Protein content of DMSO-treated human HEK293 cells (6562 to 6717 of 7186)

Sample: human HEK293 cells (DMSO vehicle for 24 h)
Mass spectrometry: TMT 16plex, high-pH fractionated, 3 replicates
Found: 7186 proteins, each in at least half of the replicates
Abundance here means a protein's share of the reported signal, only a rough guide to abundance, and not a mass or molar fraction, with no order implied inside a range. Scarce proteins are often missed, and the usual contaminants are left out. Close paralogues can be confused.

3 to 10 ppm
{"gene": "ABCB8", "protein_id": "Q9NUT2", "protein": "Mitochondrial potassium channel ATP-binding subunit"}
{"gene": "ACSS1", "protein_id": "Q9NUB1", "protein": "Acetyl-coenzyme A synthetase 2-like, mitochondrial"}
{"gene": "ADAT1", "protein_id": "Q9BUB4", "protein": "tRNA-specific adenosine deaminase 1"}
{"gene": "AGPAT4", "protein_id": "Q9NRZ5", "protein": "1-acyl-sn-glycerol-3-phosphate acyltransferase delta"}
{"gene": "AMOTL1", "protein_id": "Q8IY63", "protein": "Angiomotin-like protein 1"}
{"gene": "ARNT", "protein_id": "P27540", "protein": "Aryl hydrocarbon receptor nuclear translocator"}
{"gene": "ATF3", "protein_id": "P18847", "protein": "Cyclic AMP-dependent transcription factor ATF-3"}
{"gene": "ATG4C", "protein_id": "Q96DT6", "protein": "Cysteine protease ATG4C"}
{"gene": "ATRAID", "protein_id": "Q6UW56", "protein": "All-trans retinoic acid-induced differentiation factor"}
{"gene": "AVL9", "protein_id": "Q8NBF6", "protein": "Late secretory pathway protein AVL9 homolog"}
{"gene": "BAG4", "protein_id": "O95429", "protein": "BAG family molecular chaperone regulator 4"}
{"gene": "BCL7B", "protein_id": "Q9BQE9", "protein": "B-cell CLL/lymphoma 7 protein family member B"}
{"gene": "BRWD1", "protein_id": "Q9NSI6", "protein": "Bromodomain and WD repeat-containing protein 1"}
{"gene": "C18orf21", "protein_id": "Q32NC0", "protein": "UPF0711 protein C18orf21"}
{"gene": "C1orf50", "protein_id": "Q9BV19", "protein": "Uncharacterized protein C1orf50"}
{"gene": "C2CD2", "protein_id": "Q9Y426", "protein": "C2 domain-containing protein 2"}
{"gene": "C2orf68", "protein_id": "Q2NKX9", "protein": "UPF0561 protein C2orf68"}
{"gene": "CCDC92", "protein_id": "Q53HC0", "protein": "Coiled-coil domain-containing protein 92"}
{"gene": "CENPI", "protein_id": "Q92674", "protein": "Centromere protein I"}
{"gene": "CIAO2A", "protein_id": "Q9H5X1", "protein": "Cytosolic iron-sulfur assembly component 2A"}
{"gene": "CIAO2B", "protein_id": "Q9Y3D0", "protein": "Cytosolic iron-sulfur assembly component 2B"}
{"gene": "CLK1/CLK4", "protein_id": "P49759", "protein": "Dual specificity protein kinase CLK1"}
{"gene": "CLN8", "protein_id": "Q9UBY8", "protein": "Protein CLN8"}
{"gene": "CLSTN1", "protein_id": "O94985", "protein": "Calsyntenin-1"}
{"gene": "CNTRL", "protein_id": "Q7Z7A1", "protein": "Centriolin"}
{"gene": "COL12A1", "protein_id": "Q99715", "protein": "Collagen alpha-1(XII) chain"}
{"gene": "COL4A1/COL4A5", "protein_id": "P02462", "protein": "Collagen alpha-1(IV) chain"}
{"gene": "COL4A6", "protein_id": "Q14031", "protein": "Collagen alpha-6(IV) chain"}
{"gene": "CPTP", "protein_id": "Q5TA50", "protein": "Ceramide-1-phosphate transfer protein"}
{"gene": "CRABP1", "protein_id": "P29762", "protein": "Cellular retinoic acid-binding protein 1"}
{"gene": "CRTC2", "protein_id": "Q53ET0", "protein": "CREB-regulated transcription coactivator 2"}
{"gene": "DENND4B", "protein_id": "O75064", "protein": "DENN domain-containing protein 4B"}
{"gene": "DGLUCY", "protein_id": "Q7Z3D6", "protein": "D-glutamate cyclase, mitochondrial"}
{"gene": "DHDDS", "protein_id": "Q86SQ9", "protein": "Dehydrodolichyl diphosphate synthase complex subunit DHDDS"}
{"gene": "DPM3", "protein_id": "Q9P2X0", "protein": "Dolichol-phosphate mannosyltransferase subunit 3"}
{"gene": "DYM", "protein_id": "Q7RTS9", "protein": "Dymeclin"}
{"gene": "EFNB3", "protein_id": "Q15768", "protein": "Ephrin-B3"}
{"gene": "EPM2A", "protein_id": "O95278", "protein": "Laforin"}
{"gene": "EXT2", "protein_id": "Q93063", "protein": "Exostosin-2"}
{"gene": "EYA4", "protein_id": "O95677", "protein": "Protein phosphatase EYA4"}
{"gene": "FAM168A", "protein_id": "Q92567", "protein": "Protein FAM168A"}
{"gene": "FAM204A", "protein_id": "Q9H8W3", "protein": "Protein FAM204A"}
{"gene": "FBXL19", "protein_id": "Q6PCT2", "protein": "F-box/LRR-repeat protein 19"}
{"gene": "FREM2", "protein_id": "Q5SZK8", "protein": "FRAS1-related extracellular matrix protein 2"}
{"gene": "FRMD6", "protein_id": "Q96NE9", "protein": "FERM domain-containing protein 6"}
{"gene": "FURIN", "protein_id": "P09958", "protein": "Furin"}
{"gene": "FUT11", "protein_id": "Q495W5", "protein": "GDP-fucose protein O-fucosyltransferase 4"}
{"gene": "GALNT16", "protein_id": "Q8N428", "protein": "Polypeptide N-acetylgalactosaminyltransferase 16"}
{"gene": "GATA6", "protein_id": "Q92908", "protein": "Transcription factor GATA-6"}
{"gene": "GEMIN7", "protein_id": "Q9H840", "protein": "Gem-associated protein 7"}
{"gene": "GFPT2", "protein_id": "O94808", "protein": "Glutamine--fructose-6-phosphate aminotransferase [isomerizing] 2"}
{"gene": "GGACT", "protein_id": "Q9BVM4", "protein": "Gamma-glutamylaminecyclotransferase"}
{"gene": "GLT8D2", "protein_id": "Q9H1C3", "protein": "Glycosyltransferase 8 domain-containing protein 2"}
{"gene": "GNPTG", "protein_id": "Q9UJJ9", "protein": "N-acetylglucosamine-1-phosphotransferase subunit gamma"}
{"gene": "GOLGA6A/GOLGA6D/GOLGA6B/…", "protein_id": "Q9NYA3", "protein": "Golgin subfamily A member 6A"}
{"gene": "GPAT3", "protein_id": "Q53EU6", "protein": "Glycerol-3-phosphate acyltransferase 3"}
{"gene": "GPN2", "protein_id": "Q9H9Y4", "protein": "GPN-loop GTPase 2"}
{"gene": "GSDMD", "protein_id": "P57764", "protein": "Gasdermin-D"}
{"gene": "GTF3C6", "protein_id": "Q969F1", "protein": "General transcription factor 3C polypeptide 6"}
{"gene": "H0YIV9", "protein_id": "H0YIV9", "protein": "Glutamyl-tRNA(Gln) amidotransferase subunit C, mitochondrial"}
{"gene": "HOXC4", "protein_id": "P09017", "protein": "Homeobox protein Hox-C4"}
{"gene": "ICA1L", "protein_id": "Q8NDH6", "protein": "Islet cell autoantigen 1-like protein"}
{"gene": "ITFG2", "protein_id": "Q969R8", "protein": "KICSTOR complex protein ITFG2"}
{"gene": "ITGB3", "protein_id": "P05106", "protein": "Integrin beta-3"}
{"gene": "KCNAB2", "protein_id": "Q13303", "protein": "Voltage-gated potassium channel subunit beta-2"}
{"gene": "KIAA0513", "protein_id": "O60268", "protein": "Uncharacterized protein KIAA0513"}
{"gene": "KXD1", "protein_id": "Q9BQD3", "protein": "KxDL motif-containing protein 1"}
{"gene": "LAGE3", "protein_id": "Q14657", "protein": "EKC/KEOPS complex subunit LAGE3"}
{"gene": "LAMTOR5", "protein_id": "O43504", "protein": "Ragulator complex protein LAMTOR5"}
{"gene": "LHPP", "protein_id": "Q9H008", "protein": "Phospholysine phosphohistidine inorganic pyrophosphate phosphatase"}
{"gene": "LIN54", "protein_id": "Q6MZP7", "protein": "Protein lin-54 homolog"}
{"gene": "LIPT2", "protein_id": "A6NK58", "protein": "Octanoyl-[acyl-carrier-protein]:protein N-octanoyltransferase LIPT2, mitochondrial"}
{"gene": "LPIN2", "protein_id": "Q92539", "protein": "Phosphatidate phosphatase LPIN2"}
{"gene": "LYSMD1", "protein_id": "Q96S90", "protein": "LysM and putative peptidoglycan-binding domain-containing protein 1"}
{"gene": "M0R2C6", "protein_id": "M0R2C6", "protein": "serine--tRNA ligase"}
{"gene": "MANBA", "protein_id": "O00462", "protein": "Beta-mannosidase"}
{"gene": "MAP3K6", "protein_id": "O95382", "protein": "Mitogen-activated protein kinase kinase kinase 6"}
{"gene": "MAPDA", "protein_id": "Q6DHV7", "protein": "N6-Methyl-AMP deaminase"}
{"gene": "MAPKAPK3", "protein_id": "Q16644", "protein": "MAP kinase-activated protein kinase 3"}
{"gene": "MECR", "protein_id": "Q9BV79", "protein": "Enoyl-[acyl-carrier-protein] reductase, mitochondrial"}
{"gene": "MEGF8", "protein_id": "Q7Z7M0", "protein": "Multiple epidermal growth factor-like domains protein 8"}
{"gene": "MFSD5", "protein_id": "Q6N075", "protein": "Molybdate-anion transporter"}
{"gene": "MFSD6", "protein_id": "Q6ZSS7", "protein": "Major facilitator superfamily domain-containing protein 6"}
{"gene": "MICALL2", "protein_id": "Q8IY33", "protein": "MICAL-like protein 2"}
{"gene": "MIS18BP1", "protein_id": "Q6P0N0", "protein": "Mis18-binding protein 1"}
{"gene": "MRPL51", "protein_id": "Q4U2R6", "protein": "Large ribosomal subunit protein mL51"}
{"gene": "MSL3", "protein_id": "Q8N5Y2", "protein": "MSL complex subunit 3"}
{"gene": "MTERF3", "protein_id": "Q96E29", "protein": "Transcription termination factor 3, mitochondrial"}
{"gene": "MYH7/MYH3", "protein_id": "P12883", "protein": "Myosin-7"}
{"gene": "N4BP2", "protein_id": "Q86UW6", "protein": "NEDD4-binding protein 2"}
{"gene": "NAB1", "protein_id": "Q13506", "protein": "NGFI-A-binding protein 1"}
{"gene": "NAXD", "protein_id": "Q8IW45", "protein": "ATP-dependent (S)-NAD(P)H-hydrate dehydratase"}
{"gene": "NKIRAS1", "protein_id": "Q9NYS0", "protein": "NF-kappa-B inhibitor-interacting Ras-like protein 1"}
{"gene": "NMNAT1", "protein_id": "Q9HAN9", "protein": "Nicotinamide/nicotinic acid mononucleotide adenylyltransferase 1"}
{"gene": "NOCT", "protein_id": "Q9UK39", "protein": "Nocturnin"}
{"gene": "NYNRIN", "protein_id": "Q9P2P1", "protein": "Protein NYNRIN"}
{"gene": "PAGR1", "protein_id": "Q9BTK6", "protein": "PAXIP1-associated glutamate-rich protein 1"}
{"gene": "PDE8A", "protein_id": "O60658", "protein": "High affinity cAMP-specific and IBMX-insensitive 3',5'-cyclic phosphodiesterase 8A"}
{"gene": "PHF1", "protein_id": "O43189", "protein": "PHD finger protein 1"}
{"gene": "PIK3R3", "protein_id": "Q92569", "protein": "Phosphatidylinositol 3-kinase regulatory subunit gamma"}
{"gene": "PIP5K1C", "protein_id": "O60331", "protein": "Phosphatidylinositol 4-phosphate 5-kinase type-1 gamma"}
{"gene": "PITPNC1", "protein_id": "Q9UKF7", "protein": "Cytoplasmic phosphatidylinositol transfer protein 1"}
{"gene": "PKD2", "protein_id": "Q13563", "protein": "Polycystin-2"}
{"gene": "PKNOX1/PKNOX2", "protein_id": "P55347", "protein": "Homeobox protein PKNOX1"}
{"gene": "PLEK2", "protein_id": "Q9NYT0", "protein": "Pleckstrin-2"}
{"gene": "PLEKHA8/PLEKHA8P1", "protein_id": "Q96JA3", "protein": "Pleckstrin homology domain-containing family A member 8"}
{"gene": "POLR3K", "protein_id": "Q9Y2Y1", "protein": "DNA-directed RNA polymerase III subunit RPC10"}
{"gene": "PPP2CB", "protein_id": "P62714", "protein": "Serine/threonine-protein phosphatase 2A catalytic subunit beta isoform"}
{"gene": "PPTC7", "protein_id": "Q8NI37", "protein": "Protein phosphatase PTC7 homolog"}
{"gene": "PRR15", "protein_id": "Q8IV56", "protein": "Proline-rich protein 15"}
{"gene": "PTRH1", "protein_id": "Q86Y79", "protein": "Peptidyl-tRNA hydrolase"}
{"gene": "RAB9B", "protein_id": "Q9NP90", "protein": "Ras-related protein Rab-9B"}
{"gene": "RAC3", "protein_id": "P60763", "protein": "Ras-related C3 botulinum toxin substrate 3"}
{"gene": "RBM4B", "protein_id": "Q9BQ04", "protein": "RNA-binding protein 4B"}
{"gene": "RCE1", "protein_id": "Q9Y256", "protein": "CAAX prenyl protease 2"}
{"gene": "RGL2", "protein_id": "O15211", "protein": "Ral guanine nucleotide dissociation stimulator-like 2"}
{"gene": "RNF138", "protein_id": "Q8WVD3", "protein": "E3 ubiquitin-protein ligase RNF138"}
{"gene": "RNF41", "protein_id": "Q9H4P4", "protein": "E3 ubiquitin-protein ligase NRDP1"}
{"gene": "ROGDI", "protein_id": "Q9GZN7", "protein": "Protein rogdi homolog"}
{"gene": "RRN3", "protein_id": "Q9NYV6", "protein": "RNA polymerase I-specific transcription initiation factor RRN3"}
{"gene": "RTEL1", "protein_id": "Q9NZ71", "protein": "Regulator of telomere elongation helicase 1"}
{"gene": "SCYL3", "protein_id": "Q8IZE3", "protein": "Protein-associating with the carboxyl-terminal domain of ezrin"}
{"gene": "SDHC", "protein_id": "Q99643", "protein": "Succinate dehydrogenase cytochrome b560 subunit, mitochondrial"}
{"gene": "SECISBP2L", "protein_id": "Q93073", "protein": "Selenocysteine insertion sequence-binding protein 2-like"}
{"gene": "SELENOK", "protein_id": "Q9Y6D0", "protein": "Selenoprotein K"}
{"gene": "SERPINE2", "protein_id": "P07093", "protein": "Glia-derived nexin"}
{"gene": "SGO2", "protein_id": "Q562F6", "protein": "Shugoshin 2"}
{"gene": "SIGMAR1", "protein_id": "Q99720", "protein": "Sigma non-opioid intracellular receptor 1"}
{"gene": "SLC30A6", "protein_id": "Q6NXT4", "protein": "Zinc transporter 6"}
{"gene": "SLC35B3", "protein_id": "Q9H1N7", "protein": "Adenosine 3'-phospho 5'-phosphosulfate transporter 2"}
{"gene": "SLC37A3", "protein_id": "Q8NCC5", "protein": "Sugar phosphate exchanger 3"}
{"gene": "SLC66A2", "protein_id": "Q8N2U9", "protein": "Solute carrier family 66 member 2"}
{"gene": "SPTB", "protein_id": "P11277", "protein": "Spectrin beta chain, erythrocytic"}
{"gene": "SRSF8", "protein_id": "Q9BRL6", "protein": "Serine/arginine-rich splicing factor 8"}
{"gene": "STRADA", "protein_id": "Q7RTN6", "protein": "STE20-related kinase adapter protein alpha"}
{"gene": "TAF11", "protein_id": "Q15544", "protein": "Transcription initiation factor TFIID subunit 11"}
{"gene": "TAPT1", "protein_id": "Q6NXT6", "protein": "Transmembrane anterior posterior transformation protein 1 homolog"}
{"gene": "TERF1", "protein_id": "P54274", "protein": "Telomeric repeat-binding factor 1"}
{"gene": "TGFBR1", "protein_id": "P36897", "protein": "TGF-beta receptor type-1"}
{"gene": "TGIF1", "protein_id": "Q15583", "protein": "Homeobox protein TGIF1"}
{"gene": "TICRR", "protein_id": "Q7Z2Z1", "protein": "Treslin"}
{"gene": "TMEM135", "protein_id": "Q86UB9", "protein": "Transmembrane protein 135"}
{"gene": "TMEM147", "protein_id": "Q9BVK8", "protein": "BOS complex subunit TMEM147"}
{"gene": "TMEM223", "protein_id": "A0PJW6", "protein": "Transmembrane protein 223"}
{"gene": "TMEM41B", "protein_id": "Q5BJD5", "protein": "Transmembrane protein 41B"}
{"gene": "TNC", "protein_id": "P24821", "protein": "Tenascin"}
{"gene": "TPPP3", "protein_id": "Q9BW30", "protein": "Tubulin polymerization-promoting protein family member 3"}
{"gene": "TPST1", "protein_id": "O60507", "protein": "Protein-tyrosine sulfotransferase 1"}
{"gene": "TTC8", "protein_id": "Q8TAM2", "protein": "Tetratricopeptide repeat protein 8"}
{"gene": "UBE2L6", "protein_id": "O14933", "protein": "Ubiquitin/ISG15-conjugating enzyme E2 L6"}
{"gene": "USP54", "protein_id": "Q70EL1", "protein": "Ubiquitin carboxyl-terminal hydrolase 54"}
{"gene": "WWC2", "protein_id": "Q6AWC2", "protein": "Protein WWC2"}
{"gene": "ZCCHC4", "protein_id": "Q9H5U6", "protein": "rRNA N(6)-adenosine-methyltransferase ZCCHC4"}
{"gene": "ZFYVE27", "protein_id": "Q5T4F4", "protein": "Protrudin"}
{"gene": "ZNF780A", "protein_id": "O75290", "protein": "Zinc finger protein 780A"}
{"gene": "ZRSR2/ZRSR2P1", "protein_id": "Q15696", "protein": "U2 small nuclear ribonucleoprotein auxiliary factor 35 kDa subunit-related protein 2"}